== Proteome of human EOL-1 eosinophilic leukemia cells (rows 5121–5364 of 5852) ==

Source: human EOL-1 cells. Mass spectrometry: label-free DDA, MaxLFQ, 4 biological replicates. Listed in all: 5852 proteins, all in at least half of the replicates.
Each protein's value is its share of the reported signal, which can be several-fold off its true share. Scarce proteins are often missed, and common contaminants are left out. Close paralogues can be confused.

5121. NFYA – Nuclear transcription factor Y subunit alpha: 6.2 ppm
5122. ZFX/ZFY – Zinc finger X-chromosomal protein: 6.2 ppm, seen in 3 of 4
5123. CTU2 – Cytoplasmic tRNA 2-thiolation protein 2: 6.2 ppm, seen in 3 of 4
5124. PHYH – Phytanoyl-CoA dioxygenase, peroxisomal: 6.2 ppm
5125. TRMU – Mitochondrial tRNA-specific 2-thiouridylase 1: 6.2 ppm
5126. SLC35E1 – Solute carrier family 35 member E1: 6.2 ppm
5127. EEPD1 – Endonuclease/exonuclease/phosphatase family domain-containing protein 1: 6.2 ppm
5128. PTPRE – Receptor-type tyrosine-protein phosphatase epsilon: 6.1 ppm
5129. LENG1 – Leukocyte receptor cluster member 1: 6.1 ppm
5130. BORCS5 – BLOC-1-related complex subunit 5: 6.1 ppm
5131. TBL1X – F-box-like/WD repeat-containing protein TBL1X: 6.1 ppm
5132. ACP3 – Prostatic acid phosphatase: 6.1 ppm
5133. TMEM68 – DGAT1/2-independent enzyme synthesizing storage lipids: 6.1 ppm
5134. OPLAH – 5-oxoprolinase: 6.1 ppm
5135. RCHY1 – RING finger and CHY zinc finger domain-containing protein 1: 6.1 ppm
5136. PARP10 – Protein mono-ADP-ribosyltransferase PARP10: 6.1 ppm, seen in 3 of 4
5137. THAP11 – THAP domain-containing protein 11: 6.1 ppm
5138. KAT2A – Histone acetyltransferase KAT2A: 6.1 ppm, seen in 2 of 4
5139. GPT2 – Alanine aminotransferase 2: 6.1 ppm
5140. RBL1 – Retinoblastoma-like protein 1: 6.1 ppm
5141. KDM6A/UTY – Lysine-specific demethylase 6A: 6.1 ppm
5142. DPAGT1 – UDP-N-acetylglucosamine--dolichyl-phosphate N-acetylglucosaminephosphotransferase: 6.1 ppm
5143. RPS6KB2 – Ribosomal protein S6 kinase beta-2: 6 ppm
5144. ZNF644 – Zinc finger protein 644: 6 ppm
5145. SLC12A9 – Solute carrier family 12 member 9: 6 ppm
5146. TRPM2 – Transient receptor potential cation channel subfamily M member 2: 6 ppm, seen in 3 of 4
5147. HIF1AN – Hypoxia-inducible factor 1-alpha inhibitor: 6 ppm, seen in 2 of 4
5148. TSEN54 – tRNA-splicing endonuclease subunit Sen54: 6 ppm
5149. NCOA6 – Nuclear receptor coactivator 6: 6 ppm
5150. SLC30A1 – Proton-coupled zinc antiporter SLC30A1: 6 ppm, seen in 3 of 4
5151. RNF14 – E3 ubiquitin-protein ligase RNF14: 6 ppm
5152. AIDA – Axin interactor, dorsalization-associated protein: 6 ppm
5153. PIGN – GPI ethanolamine phosphate transferase 1: 6 ppm
5154. RNF138 – E3 ubiquitin-protein ligase RNF138: 6 ppm
5155. GNG2 – Guanine nucleotide-binding protein G(I)/G(S)/G(O) subunit gamma-2: 6 ppm
5156. COX19 – Cytochrome c oxidase assembly protein COX19: 6 ppm
5157. CEP57 – Centrosomal protein of 57 kDa: 6 ppm, seen in 3 of 4
5158. POGLUT2 – Protein O-glucosyltransferase 2: 6 ppm
5159. LST1 – Leukocyte-specific transcript 1 protein: 6 ppm, seen in 3 of 4
5160. RAB33A – Ras-related protein Rab-33A: 6 ppm, seen in 3 of 4
5161. ITPRIP – Inositol 1,4,5-trisphosphate receptor-interacting protein: 5.9 ppm
5162. CHPF2 – Chondroitin sulfate glucuronyltransferase: 5.9 ppm, seen in 3 of 4
5163. CASP10 – Caspase-10: 5.9 ppm, seen in 3 of 4
5164. BSDC1 – BSD domain-containing protein 1: 5.9 ppm, seen in 3 of 4
5165. FAM234A – Protein FAM234A: 5.9 ppm
5166. ALG2 – Alpha-1,3/1,6-mannosyltransferase ALG2: 5.9 ppm
5167. INPP4A – Inositol polyphosphate-4-phosphatase type I A: 5.9 ppm
5168. TSEN34 – tRNA-splicing endonuclease subunit Sen34: 5.9 ppm
5169. ADAM9 – Disintegrin and metalloproteinase domain-containing protein 9: 5.9 ppm
5170. FOXP1 – Forkhead box protein P1: 5.9 ppm
5171. CIB1 – Calcium and integrin-binding protein 1: 5.9 ppm, seen in 2 of 4
5172. RPAIN – RPA-interacting protein: 5.9 ppm
5173. MAPK9 – Mitogen-activated protein kinase 9: 5.9 ppm
5174. FPGT – Fucose-1-phosphate guanylyltransferase: 5.9 ppm
5175. CARD19 – Caspase recruitment domain-containing protein 19: 5.9 ppm
5176. SLC25A32 – Solute carrier family 25 member 32: 5.9 ppm, seen in 3 of 4
5177. ERG28 – Ergosterol biosynthetic protein 28 homolog: 5.9 ppm, seen in 3 of 4
5178. ANKRD52 – Serine/threonine-protein phosphatase 6 regulatory ankyrin repeat subunit C: 5.8 ppm
5179. MAP1LC3B/MAP1LC3B2 – Microtubule-associated protein 1 light chain 3 beta: 5.8 ppm, seen in 3 of 4
5180. MNT – Max-binding protein MNT: 5.8 ppm
5181. AIRIM – AFG2-interacting ribosome maturation factor: 5.8 ppm
5182. PHF23 – PHD finger protein 23: 5.8 ppm
5183. SLC12A2 – Solute carrier family 12 member 2: 5.8 ppm
5184. RAB33B – Ras-related protein Rab-33B: 5.8 ppm
5185. NCS1 – Neuronal calcium sensor 1: 5.8 ppm, seen in 3 of 4
5186. MIB1 – E3 ubiquitin-protein ligase MIB1: 5.8 ppm
5187. ESS2 – Splicing factor ESS-2 homolog: 5.8 ppm
5188. SLC19A1 – Reduced folate transporter: 5.8 ppm
5189. AP5Z1 – AP-5 complex subunit zeta-1: 5.8 ppm
5190. SLC66A2 – Solute carrier family 66 member 2: 5.8 ppm, seen in 3 of 4
5191. ARL15 – ADP-ribosylation factor-like protein 15: 5.8 ppm, seen in 2 of 4
5192. GTF3C6 – General transcription factor 3C polypeptide 6: 5.8 ppm
5193. CYFIP2 – Cytoplasmic FMR1-interacting protein 2: 5.7 ppm
5194. MKNK1 – MAP kinase-interacting serine/threonine-protein kinase 1: 5.7 ppm
5195. MICALL1 – MICAL-like protein 1: 5.7 ppm, seen in 3 of 4
5196. KDM5A – Lysine-specific demethylase 5A: 5.7 ppm, seen in 3 of 4
5197. PEX6 – Peroxisomal ATPase PEX6: 5.7 ppm
5198. SLC26A6 – Solute carrier family 26 member 6: 5.7 ppm, seen in 3 of 4
5199. INTS15 – Integrator complex subunit 15: 5.7 ppm
5200. NQO2 – Ribosyldihydronicotinamide dehydrogenase [quinone]: 5.7 ppm
5201. WEE1 – Wee1-like protein kinase: 5.7 ppm
5202. KDM1B – Lysine-specific histone demethylase 2: 5.7 ppm
5203. SLC30A9 – Proton-coupled zinc antiporter SLC30A9, mitochondrial: 5.7 ppm
5204. CBX2 – Chromobox protein homolog 2: 5.7 ppm, seen in 3 of 4
5205. USP28 – Ubiquitin carboxyl-terminal hydrolase 28: 5.7 ppm
5206. UBIAD1 – UbiA prenyltransferase domain-containing protein 1: 5.7 ppm
5207. CINP – Cyclin-dependent kinase 2-interacting protein: 5.7 ppm
5208. RAB37 – Ras-related protein Rab-37: 5.7 ppm, seen in 3 of 4
5209. NSMCE4A – Non-structural maintenance of chromosomes element 4 homolog A: 5.7 ppm
5210. ATR – Serine/threonine-protein kinase ATR: 5.7 ppm
5211. SLC39A9 – Zinc transporter ZIP9: 5.6 ppm
5212. MAD2L1BP – MAD2L1-binding protein: 5.6 ppm
5213. CASP9 – Caspase-9: 5.6 ppm
5214. ZFC3H1 – Zinc finger C3H1 domain-containing protein: 5.6 ppm
5215. FBRS – Probable fibrosin-1: 5.6 ppm, seen in 3 of 4
5216. ATF7 – Cyclic AMP-dependent transcription factor ATF-7: 5.6 ppm, seen in 3 of 4
5217. SLC25A46 – Mitochondrial outer membrane protein SLC25A46: 5.6 ppm
5218. DPH6 – Diphthine--ammonia ligase: 5.6 ppm
5219. FGL2 – Fibroleukin: 5.6 ppm
5220. EMC4 – ER membrane protein complex subunit 4: 5.6 ppm
5221. ZBTB9 – Zinc finger and BTB domain-containing protein 9: 5.6 ppm
5222. TP53I3 – Quinone oxidoreductase PIG3: 5.6 ppm
5223. UBAP1 – Ubiquitin-associated protein 1: 5.6 ppm
5224. STX10 – Syntaxin-10: 5.6 ppm, seen in 3 of 4
5225. PRAF2 – PRA1 family protein 2: 5.6 ppm, seen in 2 of 4
5226. GALK2 – N-acetylgalactosamine kinase: 5.6 ppm, seen in 3 of 4
5227. TRIM32 – E3 ubiquitin-protein ligase TRIM32: 5.6 ppm
5228. SREK1IP1 – Protein SREK1IP1: 5.6 ppm, seen in 3 of 4
5229. GPN3 – GPN-loop GTPase 3: 5.6 ppm
5230. CETN3 – Centrin-3: 5.5 ppm, seen in 2 of 4
5231. AKNA – Microtubule organization protein AKNA: 5.5 ppm, seen in 3 of 4
5232. BLTP2 – Bridge-like lipid transfer protein family member 2: 5.5 ppm
5233. ZNF687 – Zinc finger protein 687: 5.5 ppm, seen in 3 of 4
5234. CEP250 – Centrosome-associated protein CEP250: 5.5 ppm
5235. VPS26C – Vacuolar protein sorting-associated protein 26C: 5.5 ppm
5236. RGS10 – Regulator of G-protein signaling 10: 5.5 ppm, seen in 2 of 4
5237. DUSP11 – RNA/RNP complex-1-interacting phosphatase: 5.5 ppm
5238. ZNF48 – Zinc finger protein 48: 5.5 ppm, seen in 3 of 4
5239. METTL5 – rRNA N(6)-adenosine-methyltransferase METTL5: 5.5 ppm
5240. PARP2 – Poly [ADP-ribose] polymerase 2: 5.4 ppm, seen in 3 of 4
5241. TIMM17A – Mitochondrial import inner membrane translocase subunit Tim17-A: 5.4 ppm
5242. DAPK3 – Death-associated protein kinase 3: 5.4 ppm
5243. ZNF668 – Zinc finger protein 668: 5.4 ppm
5244. KRIT1 – Krev interaction trapped protein 1: 5.4 ppm
5245. RIPK2 – Receptor-interacting serine/threonine-protein kinase 2: 5.4 ppm
5246. CHML – Rab proteins geranylgeranyltransferase component A 2: 5.4 ppm
5247. ZNF217 – Zinc finger protein 217: 5.4 ppm
5248. MOB2 – MOB kinase activator 2: 5.4 ppm
5249. MSL1 – Male-specific lethal 1 homolog: 5.4 ppm
5250. FBXO3 – F-box only protein 3: 5.4 ppm
5251. USF2 – Upstream stimulatory factor 2: 5.4 ppm
5252. POFUT2 – GDP-fucose protein O-fucosyltransferase 2: 5.4 ppm
5253. ACYP2 – Acylphosphatase-2: 5.4 ppm, seen in 3 of 4
5254. NEIL3 – Endonuclease 8-like 3: 5.4 ppm
5255. RBM47 – RNA-binding protein 47: 5.4 ppm
5256. FIGNL1 – Fidgetin-like protein 1: 5.3 ppm
5257. RAI1 – Retinoic acid-induced protein 1: 5.3 ppm
5258. SKI – Ski oncogene: 5.3 ppm, seen in 3 of 4
5259. TMEM38B – Trimeric intracellular cation channel type B: 5.3 ppm, seen in 3 of 4
5260. BEND3 – BEN domain-containing protein 3: 5.3 ppm
5261. RARS2 – Probable arginine--tRNA ligase, mitochondrial: 5.3 ppm
5262. PRMT9 – Protein arginine N-methyltransferase 9: 5.3 ppm
5263. MTG1 – Mitochondrial ribosome-associated GTPase 1: 5.3 ppm
5264. SLC39A8 – Metal cation symporter ZIP8: 5.3 ppm, seen in 3 of 4
5265. SENP7 – Sentrin-specific protease 7: 5.3 ppm, seen in 3 of 4
5266. STX6 – Syntaxin-6: 5.3 ppm, seen in 3 of 4
5267. TTC33 – Tetratricopeptide repeat protein 33: 5.3 ppm
5268. NPEPL1 – Probable aminopeptidase NPEPL1: 5.3 ppm
5269. TBC1D22B – TBC1 domain family member 22B: 5.3 ppm, seen in 3 of 4
5270. ADAM17 – Disintegrin and metalloproteinase domain-containing protein 17: 5.3 ppm, seen in 2 of 4
5271. S100B – Protein S100-B: 5.3 ppm, seen in 3 of 4
5272. UBE3B – Ubiquitin-protein ligase E3B: 5.2 ppm
5273. ZDHHC3 – Palmitoyltransferase ZDHHC3: 5.2 ppm
5274. C19orf47 – Uncharacterized protein C19orf47: 5.2 ppm
5275. FBXO4 – F-box only protein 4: 5.2 ppm
5276. TMEM65 – Transmembrane protein 65: 5.2 ppm
5277. NME7 – Nucleoside diphosphate kinase homolog 7: 5.2 ppm
5278. SNX30 – Sorting nexin-30: 5.2 ppm
5279. AGAP3 – Arf-GAP with GTPase, ANK repeat and PH domain-containing protein 3: 5.2 ppm, seen in 3 of 4
5280. C18orf21 – UPF0711 protein C18orf21: 5.2 ppm, seen in 3 of 4
5281. H7C417 – CRAL-TRIO domain-containing protein: 5.2 ppm
5282. TBC1D8 – TBC1 domain family member 8: 5.2 ppm, seen in 3 of 4
5283. SLC15A4 – Solute carrier family 15 member 4: 5.2 ppm
5284. PAK4 – Serine/threonine-protein kinase PAK 4: 5.2 ppm, seen in 3 of 4
5285. ST7 – Suppressor of tumorigenicity 7 protein: 5.2 ppm
5286. CEBPB – CCAAT/enhancer-binding protein beta: 5.1 ppm, seen in 3 of 4
5287. NFATC2 – Nuclear factor of activated T-cells, cytoplasmic 2: 5.1 ppm, seen in 2 of 4
5288. NAGLU – Alpha-N-acetylglucosaminidase: 5.1 ppm
5289. ORC6 – Origin recognition complex subunit 6: 5.1 ppm
5290. SLC20A1 – Sodium-dependent phosphate transporter 1: 5.1 ppm
5291. SFT2D2 – Vesicle transport protein SFT2B: 5.1 ppm, seen in 2 of 4
5292. NECAP1 – Adaptin ear-binding coat-associated protein 1: 5.1 ppm, seen in 3 of 4
5293. BRCA1 – Breast cancer type 1 susceptibility protein: 5.1 ppm, seen in 3 of 4
5294. SOWAHD – Ankyrin repeat domain-containing protein SOWAHD: 5.1 ppm, seen in 3 of 4
5295. R3HCC1 – R3H and coiled-coil domain-containing protein 1: 5.1 ppm
5296. NCOA4 – Nuclear receptor coactivator 4: 5.1 ppm, seen in 3 of 4
5297. RETREG2 – Reticulophagy regulator 2: 5.1 ppm
5298. AAMDC – Mth938 domain-containing protein: 5.1 ppm
5299. SNRNP27 – U4/U6.U5 small nuclear ribonucleoprotein 27 kDa protein: 5.1 ppm
5300. TFEB – Transcription factor EB: 5 ppm
5301. GSTCD – Glutathione S-transferase C-terminal domain-containing protein: 5 ppm, seen in 3 of 4
5302. INPP5A – Inositol polyphosphate-5-phosphatase A: 5 ppm
5303. FOXP4 – Forkhead box protein P4: 5 ppm
5304. TRAPPC6A – Trafficking protein particle complex subunit 6A: 5 ppm
5305. BLVRA – Biliverdin reductase A: 5 ppm
5306. EPG5 – Ectopic P granules protein 5 homolog: 5 ppm, seen in 2 of 4
5307. HDHD3 – Haloacid dehalogenase-like hydrolase domain-containing protein 3: 5 ppm
5308. SLC30A7 – Zinc transporter 7: 5 ppm, seen in 3 of 4
5309. DNAJC1 – DnaJ homolog subfamily C member 1: 5 ppm, seen in 3 of 4
5310. WDR41 – WD repeat-containing protein 41: 5 ppm, seen in 3 of 4
5311. TMEM259 – Membralin: 5 ppm
5312. EXOG – Nuclease EXOG, mitochondrial: 5 ppm
5313. GAN – Gigaxonin: 5 ppm
5314. CYBRD1 – Plasma membrane ascorbate-dependent reductase CYBRD1: 5 ppm
5315. LATS1 – Serine/threonine-protein kinase LATS1: 4.9 ppm
5316. HAAO – 3-hydroxyanthranilate 3,4-dioxygenase: 4.9 ppm, seen in 3 of 4
5317. TAF12 – Transcription initiation factor TFIID subunit 12: 4.9 ppm
5318. D2HGDH – D-2-hydroxyglutarate dehydrogenase, mitochondrial: 4.9 ppm, seen in 3 of 4
5319. SIRT5 – NAD-dependent protein deacylase sirtuin-5, mitochondrial: 4.9 ppm
5320. CHST14 – Carbohydrate sulfotransferase 14: 4.9 ppm
5321. SUPT7L – STAGA complex 65 subunit gamma: 4.9 ppm
5322. CDK5RAP2 – CDK5 regulatory subunit-associated protein 2: 4.9 ppm, seen in 3 of 4
5323. BCAS3 – BCAS3 microtubule associated cell migration factor: 4.9 ppm, seen in 3 of 4
5324. NDUFAF6 – NADH dehydrogenase (ubiquinone) complex I, assembly factor 6: 4.9 ppm
5325. POP7 – Ribonuclease P protein subunit p20: 4.9 ppm, seen in 2 of 4
5326. FAM193A – Protein FAM193A: 4.9 ppm
5327. GTF2H5 – General transcription factor IIH subunit 5: 4.9 ppm
5328. PNPLA2 – Patatin-like phospholipase domain-containing protein 2: 4.9 ppm
5329. ITM2B – Integral membrane protein 2B: 4.9 ppm, seen in 3 of 4
5330. CMBL – Carboxymethylenebutenolidase homolog: 4.9 ppm, seen in 3 of 4
5331. HAUS3 – HAUS augmin-like complex subunit 3: 4.8 ppm
5332. HSDL1 – Inactive hydroxysteroid dehydrogenase-like protein 1: 4.8 ppm
5333. TFPT – TCF3 fusion partner: 4.8 ppm
5334. ESCO2 – N-acetyltransferase ESCO2: 4.8 ppm
5335. CD300LF – CMRF35-like molecule 1: 4.8 ppm
5336. KLHDC3 – Kelch domain-containing protein 3: 4.8 ppm, seen in 3 of 4
5337. COX18 – Cytochrome c oxidase assembly protein COX18, mitochondrial: 4.8 ppm
5338. MCUB – Calcium uniporter regulatory subunit MCUb, mitochondrial: 4.8 ppm
5339. SMYD2 – N-lysine methyltransferase SMYD2: 4.8 ppm, seen in 3 of 4
5340. MYO18B – Unconventional myosin-XVIIIb: 4.8 ppm, seen in 3 of 4
5341. BANP – Protein BANP: 4.8 ppm, seen in 3 of 4
5342. SMAD2 – Mothers against decapentaplegic homolog 2: 4.8 ppm, seen in 2 of 4
5343. RAD54L2 – Helicase ARIP4: 4.8 ppm, seen in 3 of 4
5344. RPS6KA5 – Ribosomal protein S6 kinase alpha-5: 4.8 ppm
5345. EDEM1 – ER degradation-enhancing alpha-mannosidase-like protein 1: 4.8 ppm
5346. NFE2 – Transcription factor NF-E2 45 kDa subunit: 4.8 ppm
5347. BORCS8 – BLOC-1-related complex subunit 8: 4.7 ppm
5348. RIPK3 – Receptor-interacting serine/threonine-protein kinase 3: 4.7 ppm, seen in 3 of 4
5349. MPLKIP – M-phase-specific PLK1-interacting protein: 4.7 ppm
5350. INPP5K – Inositol polyphosphate 5-phosphatase K: 4.7 ppm
5351. CLK1 – Dual specificity protein kinase CLK1: 4.7 ppm, seen in 2 of 4
5352. TLK1 – Serine/threonine-protein kinase tousled-like 1: 4.7 ppm, seen in 3 of 4
5353. CASP7 – Caspase-7: 4.7 ppm
5354. LMF2 – Lipase maturation factor 2: 4.7 ppm, seen in 2 of 4
5355. IGFBP2 – Insulin-like growth factor-binding protein 2: 4.7 ppm
5356. TASOR2 – Protein TASOR 2: 4.7 ppm, seen in 3 of 4
5357. CKAP2L – Cytoskeleton-associated protein 2-like: 4.7 ppm
5358. RGS18 – Regulator of G-protein signaling 18: 4.7 ppm
5359. CARD6 – Caspase recruitment domain-containing protein 6: 4.7 ppm
5360. WRAP53 – Telomerase Cajal body protein 1: 4.7 ppm, seen in 3 of 4
5361. KATNB1 – Katanin p80 WD40 repeat-containing subunit B1: 4.7 ppm, seen in 3 of 4
5362. IRF2 – Interferon regulatory factor 2: 4.7 ppm
5363. RFXANK – DNA-binding protein RFXANK: 4.7 ppm
5364. SLC30A6 – Zinc transporter 6: 4.7 ppm, seen in 3 of 4